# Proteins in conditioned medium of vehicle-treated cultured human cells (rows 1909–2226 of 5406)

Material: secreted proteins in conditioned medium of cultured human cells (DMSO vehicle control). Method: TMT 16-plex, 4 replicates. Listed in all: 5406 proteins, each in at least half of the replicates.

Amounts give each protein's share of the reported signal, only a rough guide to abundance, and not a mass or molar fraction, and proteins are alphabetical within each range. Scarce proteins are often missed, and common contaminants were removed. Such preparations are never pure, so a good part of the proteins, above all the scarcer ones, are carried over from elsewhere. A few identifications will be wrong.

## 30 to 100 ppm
ABCF2
ABCF3
ABHD16A
ABR
ACACA
ACAD8
ACOX3
ACSL1
ACTR1B
ACYP1
ADRM1
AGFG1
AHCYL1
AIP
AK3
ALDH16A1
AMPD2
ANGPTL4
ANO10
ARAP1
ARF6
ARFIP1
ARGLU1
ARHGAP18
ARL8A
ARSB
ATP5PD
ATP6V0A1
ATXN10
BAG3
BAIAP2
BCAT2
BPNT2
BZW2
C11orf54
C11orf68
C1S
CCDC51
CCDC80
CD14
CD81
CDK11A
CDK5
CDK6
CDV3
CHCHD3
CHMP2A
CHMP3
CHST3
CKS1B
CLCN7
CLINT1
CLPB
COX4I1
COX5A
CSNK1E
CSTB
CTH
CTR9
CUL3
CWF19L1
CYC1
CYP27A1
DAD1
DBI
DCUN1D1
DCXR
DDX41
DDX50
DHRS7
DNAH11
DNAJC10
DNAJC19
DPP7
DUSP3
ECI2
EHBP1L1
EIF1AX
EIF3D
EIF3M
ELP2
EPHB1
EPHX1
ERGIC3
EXOC7
EXOSC8
EXOSC9
FAM50A
FERMT1
FGFR1
FMR1
GAA
GALE
GALM
GALNT3
GBP2
GCLM
GEMIN5
GJC2
GLS
GLUL
GMPR
GNE
GOLGA2
GOLGA5
GTPBP4
HAPLN3
HBS1L
HDHD5
HERC4
HMGB2
HRAS
HS1BP3
HSDL1
ICAM5
IDH3G
IFIT5
IKBIP
IL11
IL18
INHBA
INTS3
IRGQ
IST1
JUP
KAT8
KDELR1
KIF13B
KPNA3
KRI1
LAMA3
LCK
LEMD2
LNPK
LPCAT1
LSM14A
LUC7L2
M6PR
MAGOHB
MAGT1
MAP1LC3B2
MAP1S
MAP7D1
MAPK13
MBOAT7
MCUR1
ME2
MFF
MGAT4B
MGME1
MICAL2
MINPP1
MITD1
MRPL11
MRPL3
MRPL37
MRPS22
MRPS31
MTCH2
MTPN
MYBBP1A
MYL6B
MYO18A
MYO6
NACA
NADK2
NAE1
NAPA
NDUFAF2
NEDD1
NEDD4
NES
NEXN
NFKB1
NIP7
NIPSNAP3A
NIT1
NT5C3A
NT5DC3
NUDT2
NUFIP2
NUP153
NUP160
NUP214
NUP85
OFD1
OS9
OSBP
P3H2
PAPPA
PAPSS1
PBK
PBXIP1
PCYT2
PDE12
PDP1
PEG10
PFDN4
PFN2
PGM2L1
PHF3
PHF6
PLRG1
PNPLA6
PPIL3
PPWD1
PRPF4
PRRC1
PSIP1
RAB12
RAB4A
RAB4B
RAI14
RALB
RANGAP1
RAP2A
RAP2B
RAP2C
RBM10
RBM12B
RBM14
RBM22
RBM26
RBM4
RBM4B
RBMS2
RDH14
RNF14
RNF20
RPL14
RPL17
RPL18A
RRP9
RTF2
SAE1
SART1
SCAMP3
SEC13
SEC14L2
SEC61B
SEC62
SEMA4C
SEMA4D
SERPINA3
SERPINB9
SH3BGRL
SH3RF1
SHMT1
SLC25A1
SLC25A10
SLC38A2
SLIRP
SMAP
SMARCA1
SMARCA4
SMNDC1
SNRPD1
SNRPE
SNTB2
SNX12
SNX3
SORT1
SPINT1
SPRYD4
SRC
SRP54
SRSF11
SRSF5
STAMBP
STRN
STX4
STX6
STXBP2
STXBP3
SUCLG1
SUMF2
SUMO1
SUMO3
SUN1
TACC2
TACC3
TACO1
TACSTD2
TARS2
TAX1BP1
TFAM
TGFBR2
THEM6
THNSL1
TIMP4
TJP1
TM9SF3
TM9SF4
TMA7
TMEM109
TMSB10
TMTC3
TNFRSF21
TOMM40
TRAM1
TRMT10C
TSPAN14
TSPAN4
U2AF1
UBE2E1
UBE2L6
UBXN7
UQCRQ
VAMP8
VMA21
WASHC2A
WBP11
WBP2
WDR44
WDR77
YY1
ZC3H15
ZC3H18